NBL1 Neuroblastoma suppressor of tumorigenicity 1, Homo sapiens

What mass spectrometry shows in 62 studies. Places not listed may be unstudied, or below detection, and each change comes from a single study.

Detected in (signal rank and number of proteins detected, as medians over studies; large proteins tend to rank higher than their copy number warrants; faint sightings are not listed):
* cerebrospinal fluid [#150 of 960 (18 studies, middle half 69 to 200)]
* semen [#160 of 720 (1 study)]
* urine [#380 of 1700 (6 studies, 230 to 780)]
* aqueous humor [#290 of 780 (5 studies, 180 to 330)]
* amniotic fluid [#470 of 1700 (2 studies, 320 to 620)]
* follicular fluid [#540 of 980 (1 study)]
* melanoma cells [#2500 of 7400 (1 study)]
* hippocampus [#2500 of 4800 (1 study)]
* breast [#4000 of 7300 (1 study)]
* Huh7 cells [#6200 of 11000 (1 study)]
* colorectal tumor [#6000 of 10000 (1 study)]
* SK-MEL-28 cells [#7400 of 11000 (1 study)]

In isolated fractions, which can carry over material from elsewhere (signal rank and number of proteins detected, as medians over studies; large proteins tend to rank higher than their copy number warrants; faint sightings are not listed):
* cerebrospinal fluid, bead-enriched fraction [#63 of 1500 (1 study)]
* colorectal cancer organoids, culture medium [#180 of 3700 (1 study)]
* cerebrospinal fluid, depleted of abundant proteins [#120 of 1500 (2 studies, 77 to 160)]
* HEK293 cells, culture medium [#180 of 2500 (1 study)]
* mesenchymal stromal cells, extracellular vesicles [#170 of 2200 (1 study)]
* MIA PaCa-2 cells, culture medium [#340 of 2600 (2 studies, 190 to 490)]
* RKO cells, culture medium [#370 of 2200 (1 study)]
* ASC52telo cells, extracellular vesicles [#480 of 3700 (1 study)]
* SW480 cells, culture medium [#570 of 5100 (1 study)]
* bone marrow mesenchymal stromal cells, culture medium [#410 of 1900 (1 study)]
* pancreatic stellate cells, culture medium [#340 of 1100 (1 study)]
* stem cells from human exfoliated deciduous teeth, culture medium [#500 of 2100 (1 study)]
* dental pulp stem cells, culture medium [#560 of 2300 (1 study)]
* nasal epithelial cells, mucus [#1100 of 4000 (1 study)]
* cancer-associated fibroblasts, culture medium [#1200 of 4100 (1 study)]
* HBEC34-KT cells, culture medium [#1400 of 5000 (1 study)]

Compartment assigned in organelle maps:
* cytosol [SGBS preadipocytes]

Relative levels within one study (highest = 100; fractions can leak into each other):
* thyroid cancer cells 100, skin cancer cell lines 93, upper aerodigestive tract cancer cell lines 81, large intestine cancer cell lines 78, down to soft tissue cancer cell lines 21
* SK-MEL-1 cells 100, SH-4 cells 96, G-361 cells 61, RPMI-7951 cells 55, down to A375 cells 3
* NCI-H1437 cells culture medium 100, NCI-H1975 cells culture medium 85, NCI-H23 cells culture medium 12

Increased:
* human JMSU1 bladder cancer cells; erdafitinib-resistant vs parental: 2.8× (n=3)
* human PANC-1 pancreatic cancer cells; RMC-7977 (168 h) vs DMSO: 2.2× (n=3)
* urine of adult people; CKD stage 5 vs CKD stage 1: 13× (n=9)

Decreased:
* migrasomes purified from human 786-O renal carcinoma cells; ITM2B knockdown vs control: 1.5× (n=3)
* albumin-depleted amniotic fluid from pregnant women; about 31-33 weeks vs about 26 weeks of gestation: 1.6× (n=7)
* cerebrospinal fluid from human patients; subarachnoid hemorrhage vs control: 2.2× (n=4)
* human induced pluripotent stem cells 201B7 vs human dermal fibroblasts HDF1388 in culture; iPSC 201B7 vs parental dermal fibroblasts: quantified only in Fibroblasts (n=3)
* conditioned medium of human pancreatic stellate cells; SHP099 vs DMSO: 1.8× (n=3)
* conditioned medium of human pancreatic stellate cells; crenolanib vs PDGFB: 1.8× (n=3)